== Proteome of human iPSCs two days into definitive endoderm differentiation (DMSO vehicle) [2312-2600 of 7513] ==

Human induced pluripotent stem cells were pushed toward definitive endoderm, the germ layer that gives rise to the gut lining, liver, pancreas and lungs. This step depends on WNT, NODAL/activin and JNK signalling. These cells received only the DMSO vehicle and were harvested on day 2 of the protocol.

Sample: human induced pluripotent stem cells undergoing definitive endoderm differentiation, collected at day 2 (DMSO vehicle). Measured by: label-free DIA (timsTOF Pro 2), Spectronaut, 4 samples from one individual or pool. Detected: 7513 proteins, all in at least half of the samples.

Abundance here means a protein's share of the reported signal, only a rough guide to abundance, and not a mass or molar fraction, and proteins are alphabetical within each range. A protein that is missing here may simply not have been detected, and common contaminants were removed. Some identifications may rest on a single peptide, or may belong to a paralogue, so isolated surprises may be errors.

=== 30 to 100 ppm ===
- Iron-sulfur clusters transporter ABCB7, mitochondrial (ABCB7)
- Isobutyryl-CoA dehydrogenase, mitochondrial (ACAD8)
- Very long-chain specific acyl-CoA dehydrogenase, mitochondrial (ACADVL)
- Lysosomal acid phosphatase (ACP2)
- Aminoacylase-1 (ACY1)
- 2-aminoethanethiol dioxygenase (ADO)
- 1-acyl-sn-glycerol-3-phosphate acyltransferase epsilon (AGPAT5)
- AH receptor-interacting protein (AIP)
- Adenylate kinase isoenzyme 1 (AK1)
- AP-1 complex subunit gamma-like 2 (AP1G2)
- AP-1 complex subunit mu-2 (AP1M2)
- ADP-ribosylation factor 5 (ARF5)
- Rho guanine nucleotide exchange factor 1 (ARHGEF1)
- PRA1 family protein 3 (ARL6IP5)
- Endoplasmic reticulum transmembrane helix translocase (ATP13A1)
- Renin receptor (ATP6AP2)
- Ataxin-2 (ATXN2)
- BAG family molecular chaperone regulator 2 (BAG2)
- Flavin reductase (NADPH) (BLVRB)
- 3'(2'),5'-bisphosphate nucleotidase 1 (BPNT1)
- Fanconi anemia group J protein (BRIP1)
- Leydig cell tumor 10 kDa protein homolog (C19orf53)
- UPF0598 protein C8orf82 (C8orf82)
- Splicing factor C9orf78 (C9orf78)
- Calcium-binding protein 39 (CAB39)
- E3 ubiquitin-protein ligase CBL (CBL)
- Chromobox protein homolog 1 (CBX1)
- Cell division cycle and apoptosis regulator protein 1 (CCAR1)
- Coiled-coil domain-containing protein 134 (CCDC134)
- Coiled-coil domain-containing protein 6 (CCDC6)
- CD9 antigen (CD9)
- Cyclin-dependent kinase 2 (CDK2)
- Cyclin-dependent kinase 7 (CDK7)
- CDKN2A-interacting protein (CDKN2AIP)
- Cell surface hyaluronidase CEMIP2 (CEMIP2)
- Centromere protein T (CENPT)
- Ceramide transfer protein (CERT1)
- Cilia- and flagella-associated protein 20 (CFAP20)
- Coiled-coil-helix-coiled-coil-helix domain-containing protein 2 (CHCHD2)
- Chromodomain-helicase-DNA-binding protein 1-like (CHD1L)
- Serine/threonine-protein kinase Chk1 (CHEK1)
- H(+)/Cl(-) exchange transporter 7 (CLCN7)
- Polyribonucleotide 5'-hydroxyl-kinase Clp1 (CLP1)
- Clathrin light chain B (CLTB)
- CCR4-NOT transcription complex subunit 2 (CNOT2)
- Cytochrome c oxidase assembly factor 7 (COA7)
- COP9 signalosome complex subunit 6 (COPS6)
- COP9 signalosome complex subunit 8 (COPS8)
- Cleavage and polyadenylation specificity factor subunit 2 (CPSF2)
- Cleavage and polyadenylation specificity factor subunit 3 (CPSF3)
- Crooked neck-like protein 1 (CRNKL1)
- Cleavage stimulation factor subunit 1 (CSTF1)
- Cullin-4B (CUL4B)
- Drebrin-like protein (DBNL)
- Serine/threonine-protein kinase DCLK1 (DCLK1)
- DCN1-like protein 1 (DCUN1D1)
- ATP-dependent RNA helicase DDX19B (DDX19B)
- Probable ATP-dependent RNA helicase DDX20 (DDX20)
- Probable ATP-dependent RNA helicase DDX41 (DDX41)
- Density-regulated protein (DENR)
- ATP-dependent RNA helicase DHX29 (DHX29)
- Pre-mRNA-splicing factor ATP-dependent RNA helicase PRP16 (DHX38)
- Disks large-associated protein 5 (DLGAP5)
- DnaJ homolog subfamily C member 3 (DNAJC3)
- Aspartyl aminopeptidase (DNPEP)
- Enhancer of mRNA-decapping protein 3 (EDC3)
- EH domain-containing protein 3 (EHD3)
- EH domain-containing protein 4 (EHD4)
- Translation initiation factor eIF2B subunit alpha (EIF2B1)
- Eukaryotic translation initiation factor 4E type 2 (EIF4E2)
- Ergosterol biosynthetic protein 28 homolog (ERG28)
- Endoplasmic reticulum lectin 1 (ERLEC1)
- Endoplasmic reticulum resident protein 44 (ERP44)
- Homeobox even-skipped homolog protein 1 (EVX1)
- Exocyst complex component 3 (EXOC3)
- Exocyst complex component 5 (EXOC5)
- Exostosin-2 (EXT2)
- Oxaloacetate tautomerase FAHD2A, mitochondrial (FAHD2A)
- Protein FAM162A (FAM162A)
- Protein FAM50A (FAM50A)
- Fibroblast growth factor 8 (FGF8)
- Peptidyl-prolyl cis-trans isomerase FKBP14 (FKBP14)
- FRAS1-related extracellular matrix protein 2 (FREM2)
- Galactokinase (GALK1)
- H/ACA ribonucleoprotein complex subunit 1 (GAR1)
- Glutamate--cysteine ligase catalytic subunit (GCLC)
- ARF GTPase-activating protein GIT2 (GIT2)
- Beta-galactosidase (GLB1)
- Glycine dehydrogenase (decarboxylating), mitochondrial (GLDC)
- Golgi apparatus protein 1 (GLG1)
- Geminin (GMNN)
- Guanine nucleotide-binding protein subunit alpha-11 (GNA11)
- Guanine nucleotide-binding protein G(i) subunit alpha-1 (GNAI1)
- Golgin subfamily A member 2 (GOLGA2)
- Grainyhead-like protein 2 homolog (GRHL2)
- TFIIA-alpha and beta-like factor (GTF2A1L)
- General transcription factor 3C polypeptide 4 (GTF3C4)
- Heme-binding protein 2 (HEBP2)
- 4-hydroxyphenylpyruvate dioxygenase-like protein (HPDL)
- Histone PARylation factor 1 (HPF1)
- Protein HTATIP2 (HTATIP2)
- Inner centromere protein (INCENP)
- Integrator complex subunit 14 (INTS14)
- IQ calmodulin-binding motif-containing protein 1 (IQCB1)
- Interferon regulatory factor 2-binding protein 2 (IRF2BP2)
- Interferon regulatory factor 3 (IRF3)
- Integrin alpha-V (ITGAV)
- Inositol-tetrakisphosphate 1-kinase (ITPK1)
- Isovaleryl-CoA dehydrogenase, mitochondrial (IVD)
- Katanin p60 ATPase-containing subunit A1 (KATNA1)
- Kelch repeat and BTB domain-containing protein 8 (KBTBD8)
- Lysine-specific demethylase 5A (KDM5A)
- Kinesin-like protein KIF22 (KIF22)
- Dolichyl-diphosphooligosaccharide--protein glycosyltransferase subunit KCP2 (KRTCAP2)
- Laminin subunit beta-1 (LAMB1)
- Ragulator complex protein LAMTOR1 (LAMTOR1)
- Glutathione S-transferase LANCL1 (LANCL1)
- Lysosomal-associated transmembrane protein 4B (LAPTM4B)
- La-related protein 7 (LARP7)
- Prolow-density lipoprotein receptor-related protein 1 (LRP1)
- Alpha-2-macroglobulin receptor-associated protein (LRPAP1)
- Leucine-rich repeat-containing protein 57 (LRRC57)
- Volume-regulated anion channel subunit LRRC8E (LRRC8E)
- U6 snRNA-associated Sm-like protein LSm3 (LSM3)
- U6 snRNA-associated Sm-like protein LSm7 (LSM7)
- Putative RNA-binding protein Luc7-like 2 (LUC7L2)
- Dolichyl-diphosphooligosaccharide--protein glycosyltransferase subunit MAGT1 (MAGT1)
- RNA-binding protein MEX3A (MEX3A)
- Mitofusin-2 (MFN2)
- Protein MIX23 (MIX23)
- Homeobox protein MIXL1 (MIXL1)
- DNA mismatch repair protein Mlh1 (MLH1)
- ATPase MORC2 (MORC2)
- Large ribosomal subunit protein uL29m (MRPL47)
- Small ribosomal subunit protein mS22 (MRPS22)
- Small ribosomal subunit protein mS34 (MRPS34)
- Small ribosomal subunit protein uS9m (MRPS9)
- Protein LYRIC (MTDH)
- Methionyl-tRNA formyltransferase, mitochondrial (MTFMT)
- Metaxin-2 (MTX2)
- Unconventional myosin-Ic (MYO1C)
- N-alpha-acetyltransferase 25, NatB auxiliary subunit (NAA25)
- NAD kinase (NADK)
- Nibrin (NBN)
- Nuclear cap-binding protein subunit 1 (NCBP1)
- NADH dehydrogenase [ubiquinone] 1 alpha subcomplex assembly factor 4 (NDUFAF4)
- NADH dehydrogenase [ubiquinone] 1 beta subcomplex subunit 4 (NDUFB4)
- NADH dehydrogenase [ubiquinone] iron-sulfur protein 4, mitochondrial (NDUFS4)
- Adaptin ear-binding coat-associated protein 2 (NECAP2)
- Negative elongation factor A (NELFA)
- Ribosome quality control complex subunit NEMF (NEMF)
- H/ACA ribonucleoprotein complex subunit 2 (NHP2)
- Nucleolar complex protein 4 homolog (NOC4L)
- tRNA (cytosine(72)-C(5))-methyltransferase NSUN6 (NSUN6)
- N-terminal Xaa-Pro-Lys N-methyltransferase 1 (NTMT1)
- Tudor-interacting repair regulator protein (NUDT16L1)
- Diphosphoinositol polyphosphate phosphohydrolase 1 (NUDT3)
- Diphosphoinositol polyphosphate phosphohydrolase 2 (NUDT4)
- Nucleoporin p58/p45 (NUP58)
- ADP-ribose glycohydrolase OARD1 (OARD1)
- OTU domain-containing protein 4 (OTUD4)
- Polyadenylate-binding protein-interacting protein 1 (PAIP1)
- Bifunctional 3'-phosphoadenosine 5'-phosphosulfate synthase 2 (PAPSS2)
- Poly(ADP-ribose) glycohydrolase (PARG)
- InaD-like protein (PATJ)
- Propionyl-CoA carboxylase alpha chain, mitochondrial (PCCA)
- Programmed cell death protein 10 (PDCD10)
- cGMP-specific 3',5'-cyclic phosphodiesterase (PDE5A)
- Pyridoxal kinase (PDXK)
- PHD finger protein 23 (PHF23)
- 14 kDa phosphohistidine phosphatase (PHPT1)
- Peptidyl-prolyl cis-trans isomerase NIMA-interacting 1 (PIN1)
- Phosphatidylinositol 4-phosphate 5-kinase type-1 gamma (PIP5K1C)
- Phospholipase B-like 1 (PLBD1)
- Pleiotropic regulator 1 (PLRG1)
- Mitochondrial-processing peptidase subunit alpha (PMPCA)
- DNA polymerase alpha catalytic subunit (POLA1)
- DNA-directed RNA polymerase II subunit RPB7 (POLR2G)
- DNA-directed RNA polymerase III subunit RPC6 (POLR3F)
- DNA-directed RNA polymerase, mitochondrial (POLRMT)
- Ribonucleases P/MRP protein subunit POP1 (POP1)
- POTE ankyrin domain family member I (POTEI)
- Suppressor of SWI4 1 homolog (PPAN)
- Liprin-alpha-1 (PPFIA1)
- Peptidyl-prolyl cis-trans isomerase F, mitochondrial (PPIF)
- Serine/threonine-protein phosphatase 2A 56 kDa regulatory subunit gamma isoform (PPP2R5C)
- 5'-AMP-activated protein kinase subunit gamma-1 (PRKAG1)
- cAMP-dependent protein kinase type I-alpha regulatory subunit (PRKAR1A)
- Protein kinase C delta type (PRKCD)
- cAMP-dependent protein kinase catalytic subunit PRKX (PRKX)
- Proline dehydrogenase 1, mitochondrial (PRODH)
- Pre-mRNA-splicing factor 38A (PRPF38A)
- Protein PRRC2B (PRRC2B)
- Prostaglandin reductase 1 (PTGR1)
- Protein tyrosine phosphatase type IVA 2 (PTP4A2)
- Receptor-type tyrosine-protein phosphatase F (PTPRF)
- Periodic tryptophan protein 1 homolog (PWP1)
- Rab3 GTPase-activating protein non-catalytic subunit (RAB3GAP2)
- Ras-related protein Rab-4A (RAB4A)
- Ras-related protein Rab-6C (RAB6C)
- Geranylgeranyl transferase type-2 subunit beta (RABGGTB)
- Ran-binding protein 9 (RANBP9)
- RNA-binding protein 42 (RBM42)
- RNA-binding protein 8A (RBM8A)
- RNA-binding motif, single-stranded-interacting protein 1 (RBMS1)
- RNA 3'-terminal phosphate cyclase-like protein (RCL1)
- Reticulocalbin-2 (RCN2)
- REST corepressor 1 (RCOR1)
- Retinol dehydrogenase 13 (RDH13)
- Reticulophagy regulator 3 (RETREG3)
- Man(5)GlcNAc(2)-PP-dolichol translocation protein RFT1 (RFT1)
- Rho-related GTP-binding protein RhoC (RHOC)
- Rho-related GTP-binding protein RhoG (RHOG)
- Chaperone Ric-8A (RIC8A)
- Ribose-5-phosphate isomerase (RPIA)
- Ribosomal protein eL42-like (RPL36AL)
- Regulation of nuclear pre-mRNA domain-containing protein 1A (RPRD1A)
- Ras-related protein R-Ras2 (RRAS2)
- Ribosomal RNA-processing protein 8 (RRP8)
- Ribosomal protein S6 kinase-related protein (RSKR)
- Probable ribosome biogenesis protein RLP24 (RSL24D1)
- Protein transport protein Sec16A (SEC16A)
- Protein transport protein Sec24D (SEC24D)
- Nucleoporin SEH1 (SEH1L)
- Monocarboxylate transporter 1 (SLC16A1)
- Long-chain fatty acid transport protein 4 (SLC27A4)
- Cationic amino acid transporter 3 (SLC7A3)
- STE20-like serine/threonine-protein kinase (SLK)
- Stromal membrane-associated protein 1 (SMAP1)
- SWI/SNF-related matrix-associated actin-dependent regulator of chromatin subfamily D member 2 (SMARCD2)
- Small integral membrane protein 20 (SMIM20)
- Protein-lysine N-trimethyltransferase SMYD5 (SMYD5)
- U1 small nuclear ribonucleoprotein C (SNRPC)
- Sorting nexin-12 (SNX12)
- Transcription factor SOX-2 (SOX2)
- Cytospin-A (SPECC1L)
- Spindlin-1 (SPIN1)
- SPRY domain-containing protein 4 (SPRYD4)
- RNA polymerase II subunit A C-terminal domain phosphatase SSU72 (SSU72)
- Signal transducer and activator of transcription 3 (STAT3)
- Spermatid perinuclear RNA-binding protein (STRBP)
- Inactive C-alpha-formylglycine-generating enzyme 2 (SUMF2)
- Synaptojanin-2-binding protein (SYNJ2BP)
- TGF-beta-activated kinase 1 and MAP3K7-binding protein 1 (TAB1)
- Threonine--tRNA ligase, mitochondrial (TARS2)
- TBC1 domain family member 13 (TBC1D13)
- TBC1 domain family member 7 (TBC1D7)
- F-box-like/WD repeat-containing protein TBL1XR1 (TBL1XR1)
- Dimethyladenosine transferase 2, mitochondrial (TFB2M)
- Tuftelin-interacting protein 11 (TFIP11)
- Homeobox protein TGIF1 (TGIF1)
- Thy-1 membrane glycoprotein (THY1)
- Thymocyte nuclear protein 1 (THYN1)
- Thymidine kinase, cytosolic (TK1)
- Transmembrane emp24 domain-containing protein 2 (TMED2)
- BOS complex subunit TMEM147 (TMEM147)
- Transmembrane protein 14C (TMEM14C)
- Transmembrane protein 179B (TMEM179B)
- Transmembrane protein 214 (TMEM214)
- Transmembrane protein 41B (TMEM41B)
- Thiol S-methyltransferase TMT1A (TMT1A)
- Tumor protein D52 (TPD52)
- TNF receptor-associated factor 2 (TRAF2)
- TPR and ankyrin repeat-containing protein 1 (TRANK1)
- Trafficking protein particle complex subunit 3 (TRAPPC3)
- Transcription intermediary factor 1-alpha (TRIM24)
- Cdc42-interacting protein 4 (TRIP10)
- Pachytene checkpoint protein 2 homolog (TRIP13)
- tRNA (guanine(26)-N(2))-dimethyltransferase (TRMT1)
- 18S rRNA aminocarboxypropyltransferase (TSR3)
- Thiosulfate sulfurtransferase (TST)
- Gamma-taxilin (TXLNG)
- NEDD8-activating enzyme E1 catalytic subunit (UBA3)
- Ubiquitin-conjugating enzyme E2 T (UBE2T)
- Ubiquitin conjugation factor E4 B (UBE4B)
- Ubiquitin-like protein 5 (UBL5)
- Uridine-cytidine kinase 2 (UCK2)
- Ceramide glucosyltransferase (UGCG)
- Undifferentiated embryonic cell transcription factor 1 (UTF1)
- U3 small nucleolar RNA-associated protein 14 homolog A (UTP14A)
- Versican core protein (VCAN)
- Protein virilizer homolog (VIRMA)
- WD repeat-containing protein 41 (WDR41)
- WD repeat-containing protein 48 (WDR48)
- Pre-mRNA-splicing factor SYF1 (XAB2)
- YTH domain-containing protein 1 (YTHDC1)
- Zinc finger CCCH domain-containing protein 4 (ZC3H4)
- NFX1-type zinc finger-containing protein 1 (ZNFX1)
- Protein ZNRD2 (ZNRD2)